Top2b (DNA topoisomerase 2), Mesocricetus auratus

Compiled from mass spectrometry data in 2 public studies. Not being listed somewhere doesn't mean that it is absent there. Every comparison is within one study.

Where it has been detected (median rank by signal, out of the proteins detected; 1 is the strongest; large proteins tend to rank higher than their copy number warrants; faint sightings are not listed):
  BHK-21 cells	no. 230 of 7000 (1 study)
  inferior colliculus	no. 2500 of 5000 (1 study)

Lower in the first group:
  hamster BHK-21 fibroblast cells; 4 °C cold exposure vs 37 °C: 1.4x (n=4)